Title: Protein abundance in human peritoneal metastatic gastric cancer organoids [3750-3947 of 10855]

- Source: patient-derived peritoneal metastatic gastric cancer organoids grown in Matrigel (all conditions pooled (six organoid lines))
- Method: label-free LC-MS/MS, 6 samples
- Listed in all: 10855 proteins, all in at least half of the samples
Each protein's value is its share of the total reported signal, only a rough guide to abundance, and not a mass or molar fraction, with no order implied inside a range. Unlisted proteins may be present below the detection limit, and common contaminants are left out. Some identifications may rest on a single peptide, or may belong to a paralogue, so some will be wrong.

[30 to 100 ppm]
symbol	name
AAGAB	Alpha- and gamma-adaptin-binding protein p34
ABRAXAS2	BRISC complex subunit Abraxas 2
ADGRF1	Adhesion G-protein coupled receptor F1
AIDA	Axin interactor, dorsalization-associated protein
AKT1	RAC-alpha serine/threonine-protein kinase
ALDH5A1	Succinate-semialdehyde dehydrogenase, mitochondrial
ANK3	Ankyrin-3
ANKLE2	Ankyrin repeat and LEM domain-containing protein 2
ANKS4B	Ankyrin repeat and SAM domain-containing protein 4B
AP1G2	AP-1 complex subunit gamma-like 2
APAF1	Apoptotic protease-activating factor 1
ARHGAP27	Rho GTPase-activating protein 27
ARHGEF2	Rho guanine nucleotide exchange factor 2
ARMC8	Armadillo repeat-containing protein 8
ASCC3	Activating signal cointegrator 1 complex subunit 3
ATG5	Autophagy protein 5
ATP2C1	Calcium-transporting ATPase type 2C member 1
ATP7A	Copper-transporting ATPase 1
ATP8B1	Phospholipid-transporting ATPase IC
AVL9	Late secretory pathway protein AVL9 homolog
BABAM1	BRISC and BRCA1-A complex member 1
BNIP1	Vesicle transport protein SEC20
CCDC137	Coiled-coil domain-containing protein 137
CCDC9	Coiled-coil domain-containing protein 9
CCDC93	Coiled-coil domain-containing protein 93
CDK7	Cyclin-dependent kinase 7
CEBPZOS	Protein CEBPZOS
CHAMP1	Chromosome alignment-maintaining phosphoprotein 1
CISD3	CDGSH iron-sulfur domain-containing protein 3, mitochondrial
CLASP1	CLIP-associating protein 1
CLASP2	CLIP-associating protein 2
CLYBL	Citramalyl-CoA lyase, mitochondrial
CMTR1	Cap-specific mRNA (nucleoside-2'-O-)-methyltransferase 1
CNOT7	CCR4-NOT transcription complex subunit 7
COIL	Coilin
COL6A3	Collagen alpha-3(VI) chain
COQ5	2-methoxy-6-polyprenyl-1,4-benzoquinol methylase, mitochondrial
CPPED1	Serine/threonine-protein phosphatase CPPED1
CRIP2	Cysteine-rich protein 2
CTH	Cystathionine gamma-lyase
CWC22	Pre-mRNA-splicing factor CWC22 homolog
CYSTM1	Cysteine-rich and transmembrane domain-containing protein 1
DBN1	Drebrin
DCAF8	DDB1- and CUL4-associated factor 8
DCK	Deoxycytidine kinase
DDX60L	Probable ATP-dependent RNA helicase DDX60-like
DHX37	Probable ATP-dependent RNA helicase DHX37
DIPK2A	Divergent protein kinase domain 2A
DIS3L2	DIS3-like exonuclease 2
DOP1B	Protein DOP1B
DTD1	D-aminoacyl-tRNA deacylase 1
DYNC2H1	Cytoplasmic dynein 2 heavy chain 1
EEF1A2	Elongation factor 1-alpha 2
EIF1AD	Probable RNA-binding protein EIF1AD
ELF3	ETS-related transcription factor Elf-3
ERBIN	Erbin
ERCC2	General transcription and DNA repair factor IIH helicase subunit XPD
ERG28	Ergosterol biosynthetic protein 28 homolog
ERN2	Serine/threonine-protein kinase/endoribonuclease IRE2
EXOC5	Exocyst complex component 5
EXOC8	Exocyst complex component 8
FAH	Fumarylacetoacetase
FAM177A1	Protein FAM177A1
FAR1	Fatty acyl-CoA reductase 1
FASTK	Fas-activated serine/threonine kinase
FBXO7	F-box only protein 7
FLRT3	Leucine-rich repeat transmembrane protein FLRT3
FMC1	Protein FMC1 homolog
FXR2	RNA-binding protein FXR2
GALNT12	Polypeptide N-acetylgalactosaminyltransferase 12
GCC2	GRIP and coiled-coil domain-containing protein 2
GET4	Golgi to ER traffic protein 4 homolog
GPHN	Gephyrin
GPR107	Protein GPR107
HACD2	Very-long-chain (3R)-3-hydroxyacyl-CoA dehydratase 2
HAX1	HCLS1-associated protein X-1
HDDC2	5'-deoxynucleotidase HDDC2
HECW2	E3 ubiquitin-protein ligase HECW2
HMBS	Porphobilinogen deaminase
IFNGR1	Interferon gamma receptor 1
IRGQ	Immunity-related GTPase family Q protein
ITGB5	Integrin beta-5
KDELR3	ER lumen protein-retaining receptor 3
KIFBP	KIF-binding protein
LARP7	La-related protein 7
LRRC7	Leucine-rich repeat-containing protein 7
LSM14B	Protein LSM14 homolog B
LUC7L	Putative RNA-binding protein Luc7-like 1
LUZP1	Leucine zipper protein 1
LYRM7	Complex III assembly factor LYRM7
MARCHF5	E3 ubiquitin-protein ligase MARCHF5
MAX	Protein max
MCEE	Methylmalonyl-CoA epimerase, mitochondrial
MCUR1	Mitochondrial calcium uniporter regulator 1
MED23	Mediator of RNA polymerase II transcription subunit 23
MED24	Mediator of RNA polymerase II transcription subunit 24
MGAT1	Alpha-1,3-mannosyl-glycoprotein 2-beta-N-acetylglucosaminyltransferase
MGAT4B	Alpha-1,3-mannosyl-glycoprotein 4-beta-N-acetylglucosaminyltransferase B
MIB1	E3 ubiquitin-protein ligase MIB1
MICAL1	[F-actin]-monooxygenase MICAL1
MIEN1	Migration and invasion enhancer 1
MLPH	Melanophilin
MPHOSPH6	M-phase phosphoprotein 6
MPZL1	Myelin protein zero-like protein 1
MRPS18C	Small ribosomal subunit protein bS18m
MTA1	Metastasis-associated protein MTA1
MTIF3	Translation initiation factor IF-3, mitochondrial
MYD88	Myeloid differentiation primary response protein MyD88
NACC1	Nucleus accumbens-associated protein 1
NCALD	Neurocalcin-delta
NEDD4L	E3 ubiquitin-protein ligase NEDD4-like
NHERF2	Na(+)/H(+) exchange regulatory cofactor NHE-RF2
NLE1	Notchless protein homolog 1
NOL9	Polynucleotide 5'-hydroxyl-kinase NOL9
NRBP1	Nuclear receptor-binding protein
NSUN4	5-cytosine rRNA methyltransferase NSUN4
NT5C	5'(3')-deoxyribonucleotidase, cytosolic type
NUDT8	Mitochondrial coenzyme A diphosphatase NUDT8
ORC5	Origin recognition complex subunit 5
OSBPL11	Oxysterol-binding protein-related protein 11
OSGEPL1	tRNA N6-adenosine threonylcarbamoyltransferase, mitochondrial
OVCA2	Esterase OVCA2
PACS1	Phosphofurin acidic cluster sorting protein 1
PALM2AKAP2	PALM2-AKAP2 fusion protein
PARN	Poly(A)-specific ribonuclease PARN
PBRM1	Protein polybromo-1
PGM2L1	Glucose 1,6-bisphosphate synthase
PHF14	PHD finger protein 14
PISD	Phosphatidylserine decarboxylase proenzyme, mitochondrial
POLR1B	DNA-directed RNA polymerase I subunit RPA2
POM121C	Nuclear envelope pore membrane protein POM 121C
PORCN	Protein-serine O-palmitoleoyltransferase porcupine
PPP1R8	Nuclear inhibitor of protein phosphatase 1
PPP6R1	Serine/threonine-protein phosphatase 6 regulatory subunit 1
PPWD1	Peptidylprolyl isomerase domain and WD repeat-containing protein 1
PROS1	Vitamin K-dependent protein S
PTPN23	Tyrosine-protein phosphatase non-receptor type 23
PTPN6	Tyrosine-protein phosphatase non-receptor type 6
RAB43	Ras-related protein Rab-43
RABGAP1	Rab GTPase-activating protein 1
RAP1GDS1	Rap1 GTPase-GDP dissociation stimulator 1
RARS2	Probable arginine--tRNA ligase, mitochondrial
RBFOX2	RNA binding protein fox-1 homolog 2
RFK	Riboflavin kinase
RHOB	Rho-related GTP-binding protein RhoB
RIF1	Telomere-associated protein RIF1
RNF40	E3 ubiquitin-protein ligase BRE1B
RPL37	Large ribosomal subunit protein eL37
RPP14	Ribonuclease P protein subunit p14
RPP25	Ribonuclease P protein subunit p25
RPUSD3	Mitochondrial mRNA pseudouridine synthase RPUSD3
SBF1	Myotubularin-related protein 5
SCRN1	Secernin-1
SEC22A	Vesicle-trafficking protein SEC22a
SEMA4B	Semaphorin-4B
SIRT5	NAD-dependent protein deacylase sirtuin-5, mitochondrial
SLC27A2	Long-chain fatty acid transport protein 2
SLC29A1	Equilibrative nucleoside transporter 1
SLC35A1	CMP-sialic acid transporter
SLC37A3	Sugar phosphate exchanger 3
SMAD4	Mothers against decapentaplegic homolog 4
SNX8	Sorting nexin-8
SP1	Transcription factor Sp1
STAM	Signal transducing adapter molecule 1
STK3	Serine/threonine-protein kinase 3
STX17	Syntaxin-17
SVIL	Supervillin
SYK	Tyrosine-protein kinase SYK
THADA	tRNA (32-2'-O)-methyltransferase regulator THADA
TIMM22	Mitochondrial import inner membrane translocase subunit Tim22
TMEM115	Transmembrane protein 115
TMEM181	Transmembrane protein 181
TRIM15	E3 ubiquitin-protein ligase TRIM15
TRIM21	E3 ubiquitin-protein ligase TRIM21
TRIP12	E3 ubiquitin-protein ligase TRIP12
TRMT5	tRNA (guanine(37)-N(1))-methyltransferase
TRPM4	Transient receptor potential cation channel subfamily M member 4
TUT7	Terminal uridylyltransferase 7
TYW1	S-adenosyl-L-methionine-dependent tRNA 4-demethylwyosine synthase TYW1
UBE2R2	Ubiquitin-conjugating enzyme E2 R2
UBE4A	Ubiquitin conjugation factor E4 A
UFSP2	Ufm1-specific protease 2
UPP1	Uridine phosphorylase 1
UQCC3	Ubiquinol-cytochrome-c reductase complex assembly factor 3
USP36	Ubiquitin carboxyl-terminal hydrolase 36
USP47	Ubiquitin carboxyl-terminal hydrolase 47
VPS37B	Vacuolar protein sorting-associated protein 37B
VSIG1	V-set and immunoglobulin domain-containing protein 1
WASHC5	WASH complex subunit 5
WDHD1	WD repeat and HMG-box DNA-binding protein 1
WDR45B	WD repeat domain phosphoinositide-interacting protein 3
WRAP73	WD repeat-containing protein WRAP73
YEATS4	YEATS domain-containing protein 4
ZDHHC13	Palmitoyltransferase ZDHHC13
ZDHHC20	Palmitoyltransferase ZDHHC20
ZDHHC3	Palmitoyltransferase ZDHHC3
ZGPAT	Zinc finger CCCH-type with G patch domain-containing protein
ZNF622	Cytoplasmic 60S subunit biogenesis factor ZNF622